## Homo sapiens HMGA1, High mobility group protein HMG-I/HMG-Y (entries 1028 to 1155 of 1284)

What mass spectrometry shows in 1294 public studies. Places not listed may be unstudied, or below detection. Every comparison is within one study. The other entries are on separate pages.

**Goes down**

human Ff-I01 iPSCs differentiated into hepatocyte-like cells in 2D culture; day 17 of differentiation vs day 0 iPSCs: 1.9-fold (n=2)
human Ff-I01 iPSCs differentiated into hepatocyte-like cells in 2D culture; day 21 of differentiation vs day 0 iPSCs: 2.6-fold (n=3)
human K029A melanoma cells; pitavastatin plus GGPP vs pitavastatin alone, in BRAF-inhibitor resistant cells: 1.3-fold (n=3)
kidney organoids differentiated from human induced pluripotent stem cells; day 34 vs day 22 of differentiation: 2.4-fold (n=3)
human KM-12 colorectal cancer cells; 100 nM CG-428 (2 h) vs DMSO: 1.7-fold (n=3)
human LNCaP prostate cancer cells vs human RWPE-1 benign prostate epithelial cells; LNCaP prostate cancer cells vs benign RWPE-1 cells, both in MEM: quantified only in RWPE-1 MEM (n=3)
airway cells laser-microdissected from human lung tissue sections; fibrotic honeycomb airways vs non-fibrotic control airways: 2-fold (n=6)
human MDA-MB-231 breast cancer cells; palbociclib (7 days) vs DMSO, in serum-containing medium: 1.8-fold (n=2)
human MDA-MB-231 breast cancer cells; palbociclib (7 days) vs DMSO, serum-free medium for the last 24 h: 1.7-fold (n=3)
human iPSC-derived patterned motor neurons; differentiation time point 10 vs time point 1: 2.7-fold (n=2)
primary human myotubes differentiated in culture from skeletal muscle myoblasts in serum-free medium; IGF1 supplementation vs none, day 3 of differentiation: 1.7-fold (n=4)
primary human myotubes differentiated in culture from skeletal muscle myoblasts in serum-free medium; IGF1 supplementation vs none, day 5 of differentiation: 1.9-fold (n=4)
primary human myotubes differentiated in culture from skeletal muscle myoblasts in serum-free medium; IGF1 supplementation vs none, day 7 of differentiation: 1.7-fold (n=4)
primary human myotubes differentiated in culture from skeletal muscle myoblasts in serum-free medium; IGF1 supplementation vs none, day 8 of differentiation: 1.8-fold (n=4); this study has 3 more such comparisons
human NCI-H660 cells; compound T (48 h) vs DMSO: 1.5-fold (n=3)
neural progenitor cells differentiated from human induced pluripotent stem cells vs human induced pluripotent stem cells; neural progenitor cells vs pluripotent stem cells: 5.9-fold (n=6)
3D neural stem cell spheroids derived from human SBAD2 iPSCs by neural induction vs human SBAD2 induced pluripotent stem cells; day 21 neural stem cells vs day 0 iPSCs: 2.7-fold (n=5)
hSYN1::dTomato-positive cells FACS-sorted from telencephalic organoids grown from human H9 dual reporter stem cells; day 120 vs day 40 in hSYN1::dTomato+ neurons: 1.7-fold (n=3)
human OCI-Ly18 diffuse large B cell lymphoma cells; DOT1L inhibitor plus EZH2 inhibitor vs DMSO: 1.7-fold (n=4)
human PANC-1 pancreatic cancer cells; RMC-7977 (168 h) vs DMSO: 2.7-fold (n=3)
human pancreatic ductal adenocarcinoma cells; sotorasib (3 days) vs DMSO: 1.6-fold (n=3)
pancreatic cells differentiated in vitro from human embryonic stem cell line HUES8; day 59 duct-like organoids vs day 13 pancreatic progenitors: 2-fold (n=3)
human PC-3 prostate cancer cells; long-term zinc treatment vs untreated: 1.9-fold (n=3)
human RD embryonal rhabdomyosarcoma cells; STAU1 knockdown vs control: 3.2-fold (n=3)
human ReNcell neural stem cells differentiated into neurons; day 18 vs day 0 of neuronal induction, 2D culture: 2.3-fold (n=2)
human ReNcell neural stem cells differentiated into neurons; day 18 vs day 0 of neuronal induction, 3D culture: 4.3-fold (n=2)
human RPE1 cells arrested in G1 with palbociclib; palbociclib 6 days vs 2 days: 1.4-fold (n=3)
human RPE1 cells arrested in G1 with palbociclib; palbociclib alone (enlarged) vs palbociclib plus Torin1 for 6 days: 2.3-fold (n=3)
human RPE1 cells arrested in G1 with palbociclib; enlarged cells vs contact-inhibited cells, both in palbociclib for 6 days: 1.5-fold (n=3)
human SU-DHL-6 diffuse large B cell lymphoma cells; EZH2 inhibitor vs DMSO: 1.8-fold (n=4)
human SU-DHL-6 diffuse large B cell lymphoma cells; DOT1L inhibitor plus EZH2 inhibitor vs DMSO: 1.9-fold (n=4)
human THP-1 monocytic cells; LPS (100 ng/ml, 24 h) vs untreated: 3.7-fold (n=3)
culture supernatant of human U937 cells; IDN-6556 added to TNF plus Smac mimetic (7 h): quantified only in apoptosis 7h (n=4)
human WERI-RB1 retinoblastoma cells; etoposide-resistant WERI-ETOR vs parental WERI-RB1: 1.8-fold (n=5)

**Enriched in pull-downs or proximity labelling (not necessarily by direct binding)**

co-immunoprecipitations from human A549-ACE2 cells; anti-SND1 pull-down vs IgG, uninfected cells: 8.1-fold (n=2)
co-immunoprecipitations from human A549-ACE2 cells; anti-SND1 pull-down vs IgG, SARS-CoV-2 infected cells: 11-fold (n=2)
human cerebrospinal fluid peptides in the flow-through of mixed-mode anion exchange glycopeptide enrichment; nanoparticle set A enrichment vs no nanoparticles: quantified only in Nanoparticle A (n=2)
immunoprecipitates from human chronic lymphocytic leukemia cells vs immunoprecipitates from human B-cell lysates; TCL1A antibody pull-down vs IgG isotype control: quantified only in CLL TCL1A IP (n=3)
RNA pull-downs from nuclear extract of human cultured cells; modified AMANZI A RNA pull-down vs sense control RNA pull-down: 3.2-fold (n=3)
RNA pull-downs from nuclear extract of human cultured cells; unmodified AMANZI A RNA pull-down vs sense control RNA pull-down: 3.8-fold (n=3)
anti-GFP pull-downs from chromatin extracts of human cultured cells; GFP-NLS-TAF2 pull-down vs control pull-down: quantified only in GFP-NLS-TAF2 (n=3)
streptavidin BioID pull-downs from human HEK293 T-REx Flp-In cells; BirA*-CAPAM pull-down vs BirA* alone: quantified only in CAPAM bait (n=3)
streptavidin pull-downs of biotinylated proteins from human HCT116 cells; BioID2-CLUH vs GFP-BioID2: 2.6-fold (n=3)
anti-GFP pull-downs from human HCT116 cells; TSR1-GFP pull-down vs untagged control: 2.5-fold (n=3)
anti-FLAG pull-downs from human HEK293 cells stably expressing FLAG-HA-tagged proteins; KAT6A wild-type pull-down vs GFP alone: quantified only in KAT6A wild-type (n=2)
anti-FLAG pull-downs from human HEK293 cells transfected with FLAG-tagged constructs; FLAG-POLR3B R103H pull-down vs empty FLAG vector, both with riluzole: quantified only in R103H riluzole (n=3)
streptavidin pull-downs of biotinylated proteins from human HEK293T cells; N-terminal BirA-PAX3-FOXO1 proximity labelling vs BirA alone: 3.2-fold (n=4)
streptavidin pull-downs of biotinylated proteins from human HEK293T cells; C-terminal BirA-PAX3-FOXO1 proximity labelling vs BirA alone: 3.4-fold (n=4)
human 293T cells; organic solvent extraction followed by Ti4+-IMAC capture vs total cell lysate: 51-fold (n=3)
human 293T cells; organic solvent extraction of cross-linked nucleic acid-protein complexes vs total cell lysate: 32-fold (n=3)
streptavidin pull-downs of biotinylated proteins from human HEK293T cells; APEX2-HspB2 with equimolar HspB3 vs APEX2-NLS control: 2.5-fold (n=2)
anti-FLAG pull-downs from human HEK293T cells transiently transfected with 3xFLAG constructs; 3xFLAG-DIDO1 pull-down vs empty vector: 2.3-fold (n=3)
streptavidin-bead pull-downs from human HEK293T cell lysate; nucleosome pull-down vs empty beads: 70-fold (n=3)
streptavidin-bead pull-downs from human HEK293T cell lysate; chromatosome (unmodified H1.2) pull-down vs empty beads: 53-fold (n=3)
GFP-Trap pull-downs from human hTERT-RPE1 cells stably expressing GFP-WDFY2 vs GFP-Trap pull-downs from human hTERT-RPE1 cells stably expressing GFP; GFP-WDFY2 pull-down vs GFP alone: 2.7-fold (n=3)
affinity purifications from immortalized normal human astrocytes; CLIP1-ROS1 pull-down vs empty vector pull-down: 2.5-fold (n=3)
streptavidin pull-downs of biotinylated proteins from human MRC-5/hTERT lung fibroblasts expressing TurboID fusions; IRF9-TurboID vs TurboID-GFP, both with IFN-α2 for 20 min: quantified only in IRF9 20 min (n=3)
streptavidin pull-downs of biotinylated proteins from human MRC-5/hTERT lung fibroblasts expressing TurboID fusions; IRF9-TurboID vs TurboID-GFP, both with IFN-α2 for 120 min: quantified only in IRF9 120 min (n=3)
anti-EVI1 immunoprecipitates from nuclear lysates of human MUTZ3 cells vs IgG control immunoprecipitates from nuclear lysates of human MUTZ3 cells; EVI1 IP vs IgG IP, in 4x PLDLS cells: quantified only in EVI1 IP PLDLS (n=3)
anti-EdU/streptavidin pull-downs of repaired chromatin from hTert-immortalised human skin fibroblasts; UVC-irradiated EdU-labelled vs UVC-irradiated unlabelled: 4.5-fold (n=3)
nucleic acid affinity pull-downs from lysates of human THP-1 cells; double-stranded ISD vs single-stranded ISD DNA: 4.6-fold (n=3)
streptavidin pull-downs of APEX-biotinylated proteins from tetracycline-induced human U2OS cells under sodium arsenate stress; G3BP1-APEX vs NES-APEX pull-down, both with DMSO and arsenate stress: quantified only in G3BP1-APEX DMSO (n=3)

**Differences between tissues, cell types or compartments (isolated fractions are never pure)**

Homo sapiens; embryonal carcinoma cells vs foreskin fibroblasts: 2.4-fold higher (n=3)
Homo sapiens A549 cells; late vs early endosomes, infected without amphotericin B: 1.8-fold higher (n=3)
Homo sapiens culture medium; CAF secretome vs colorectal cancer cell secretome: 1.9-fold lower (n=9)
FACS-sorted T cell populations from peripheral blood of healthy adult volunteers; MAIT cells vs non-MAIT CD3+ T cells: 1.8-fold lower (n=3)
Homo sapiens CD4+ T cells; nucleus vs cytosol, resting cells: 13-fold higher (n=3)
Homo sapiens; CD8+ T cells vs B cells: 1.9-fold lower (n=4)
cortical brain tissue of healthy adult humans; isolated cerebral vessels vs bulk cortical tissue: 2.6-fold higher (n=4)
Homo sapiens cultured cells; nucleus vs cytoplasm in mock-infected cells: 12-fold higher (n=4)
laser-microdissected epithelial cells from human fallopian tube lesions and high-grade serous carcinoma; FOXJ1-positive vs FOXJ1-negative epithelium: 2.7-fold lower (n=25)
Homo sapiens; fibroblasts vs embryonic stem cells: 2.6-fold lower (n=3)
Homo sapiens; fibroblasts vs iPSCs: 2.3-fold lower (n=3)
Homo sapiens; foreskin fibroblasts vs H9 embryonic stem cells: 2.2-fold lower (n=3)
Homo sapiens; foreskin fibroblasts vs HS980 embryonic stem cells: 2.1-fold lower (n=3)
Homo sapiens foreskin fibroblasts; nuclear vs cytoplasmic fraction, mock-infected: 2.8-fold lower (n=3)
Homo sapiens; HCT116 vs HCT15 cells, both with BSA vehicle: 2.2-fold higher (n=6)
Homo sapiens HEK293F cells; nuclear fraction vs cytoplasmic fraction: 16-fold higher (n=4)
Homo sapiens; hepatic stellate cells vs hepatocytes: 5.1-fold higher (n=3)
Homo sapiens; hiPS cells vs HEK293 cells, both carrying inducible KRAB-dCas9: 6-fold higher (n=3)
extracellular vesicles from conditioned medium of human Jurkat cells; 100,000 g pellet vs 10,000 g pellet: 17-fold higher (n=3)
Homo sapiens; KURAMOCHI vs OVSAHO cells: 1.9-fold lower (n=6)
Homo sapiens; KURAMOCHI vs CAOV3 cells: 4.8-fold lower (n=6)
Homo sapiens; liver sinusoidal endothelial cells vs hepatocytes: 19-fold higher (n=3)
Homo sapiens; low-density vs normal-density neutrophils, both after surgery: 6.7-fold lower (n=4)
extracellular vesicles from human MDA-MB-231 breast cancer cells; MoVes vs small EVs: 85-fold lower (n=3)
Homo sapiens; monocytes vs CD8+ T cells: 4.9-fold lower (n=4)
human neural stem cells; nucleus vs whole cell input: 13-fold higher (n=4)
human neural stem cells; nucleus vs cytosol: 26-fold higher (n=4)
Homo sapiens; hSYN1::dTomato+ neurons vs SOX2::EGFP+ progenitors at day 40: 2-fold higher (n=3)
Homo sapiens; hSYN1::dTomato+ neurons vs SOX2::EGFP+ progenitors at day 60: 1.7-fold higher (n=3)
Homo sapiens; hSYN1::dTomato+ neurons vs SOX2::EGFP+ progenitors at day 90: 1.8-fold higher (n=3)
Homo sapiens; hSYN1::dTomato+ neurons vs SOX2::EGFP+ progenitors at day 120: 1.8-fold higher (n=3)
Homo sapiens; PC3 vs 22RV1 cells, both vehicle controls in full medium: 10-fold higher (n=2)
Homo sapiens; SCC-25 cells vs HSC-6 cells: 3.3-fold lower (n=3)
Homo sapiens; subacromial bursa vs supraspinatus tendon: 1.7-fold lower (n=7)
human SW480 colorectal cancer cells; small membrane-bound remnants vs cell lysate: 2.8-fold higher (n=3)

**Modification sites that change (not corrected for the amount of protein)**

K15 acetylation (P17096): human HAP1 cells; MS-275 (3 µM, 24 h) vs untreated: 1.5-fold higher (n=3)
K18 acetylation (P17096): human JJN3 multiple myeloma cells; KANSL2 knockout vs wild type: 1.4-fold higher (n=4)
S102 phosphorylation (P17096): human Jurkat T cells; activation for 6 h vs unstimulated: 4.2-fold higher (n=3)
S102 phosphorylation (P17096): human OE19 oesophageal adenocarcinoma cells; lapatinib (24 h) vs DMSO: 3.2-fold higher (n=3)
S102 phosphorylation (P17096): human retinal pigment epithelial cells; USP7 inhibitor (4 h) vs untreated: 1.3-fold lower (n=2)
S102 phosphorylation (P17096): human retinal pigment epithelial cells; okadaic acid vs untreated: 1.5-fold lower (n=3)
S102 phosphorylation (P17096): human RPE1 epithelial cells; DYRK1B-SFB overexpression (doxycycline, 36 h) vs DYRK1B control line: 1.9-fold lower (n=2)
S102 phosphorylation (P17096): human skin-derived mast cells cultured from skin; SCF (30 min) vs untreated: 4.5-fold lower (n=3)
S102 phosphorylation (P17096): human skin-derived mast cells cultured from foreskin tissue; SCF (30 min) vs untreated: 4.5-fold lower (n=3)
S102 phosphorylation (P17096): human U2OS cells; longdaysin (10 µM, 48 h) vs DMSO: 1.5-fold higher (n=3)
S102 phosphorylation (P17096): human U2OS cells; roscovitine (10 µM, 48 h) vs DMSO: 1.5-fold higher (n=3)
S102 and/or S103 phosphorylation (P17096): human HMEC-1 microvascular endothelial cells; calcium ionophore-derived EVs (30 min) vs PBS: 2-fold higher (n=3)
S102 and/or S103 phosphorylation (P17096): human RPE-1 retinal pigment epithelial cells; DYRK1A(WT)-SFB overexpression vs parental: 1.6-fold lower (n=4)
S102 and/or S103 phosphorylation (P17096): human RPE-1 retinal pigment epithelial cells; kinase-dead DYRK1A(K188R)-SFB vs wild-type DYRK1A-SFB overexpression: 1.7-fold higher (n=4)
S102 and/or S103 phosphorylation (P17096): differentiated human SGBS adipocytes at day 12; 2 µM rosiglitazone vs solvent control: 15-fold lower (n=4)
S103 phosphorylation (P17096): human 5637 bladder cancer cells; hypoxia and glucose deprivation vs normoxia and glucose-replete: quantified only in 5637 normoxia (n=3)
S103 phosphorylation (P17096): human Jurkat T cells; activation for 6 h vs unstimulated: 4.2-fold higher (n=3)
S103 phosphorylation (P17096): human MCF7 breast cancer cells; tamoxifen-resistant (TAMR) vs parental, both serum-starved and unstimulated: 13-fold higher (n=3)
S103 phosphorylation (P17096): human retinal pigment epithelial cells; okadaic acid vs untreated: 1.5-fold lower (n=3)
S103 phosphorylation (P17096): human RPE1 epithelial cells; DYRK1B-SFB overexpression (doxycycline, 36 h) vs DYRK1B control line: 1.6-fold lower (n=2)
S103 phosphorylation (P17096): human U2OS cells; longdaysin (10 µM, 48 h) vs DMSO: 1.5-fold higher (n=3)
S103 phosphorylation (P17096): human U2OS cells; roscovitine (10 µM, 48 h) vs DMSO: 1.6-fold higher (n=3)
S14 phosphorylation (P17096): human PANC-1 pancreatic carcinoma cells; vvDD-IL2 vaccinia virus infection vs mock: 1.9-fold higher (n=4)
S2 phosphorylation (P17096): human foreskin fibroblast HFF-1 cells; monkeypox virus infection (24 h) vs mock: quantified only in MPXV 24 h (n=5)
S2 phosphorylation (P17096): human PANC-1 pancreatic carcinoma cells; vvDD-IL2 vaccinia virus infection vs mock: 4.4-fold higher (n=4)
S2 phosphorylation (P17096): human U937 cells (control clones); TNF (3 h) vs DMSO vehicle: 8.3-fold higher (n=7)
S2 phosphorylation (P17096): human U937 cells (control clones); TNF plus Smac mimetic plus IDN-6556 vs TNF plus Smac mimetic (3 h): quantified only in TNF+Smac 3 h (n=7)
S36 phosphorylation (P17096): human 5637 bladder cancer cells; hypoxia and glucose deprivation vs normoxia and glucose-replete: 2.2-fold lower (n=3)
S36 phosphorylation (P17096): human A549 cells; HBSS starvation (1 h) vs fed DMEM: 1.9-fold lower (n=6)
S36 phosphorylation (P17096): human BE(2)-C MYCN-amplified neuroblastoma cells; vincristine vs untreated: 7.9-fold higher (n=3)
S36 phosphorylation (P17096): human BL-2 Burkitt lymphoma cells; 30 min anti-IgM stimulation vs unstimulated, both with DMSO solvent: 1.6-fold lower (n=2)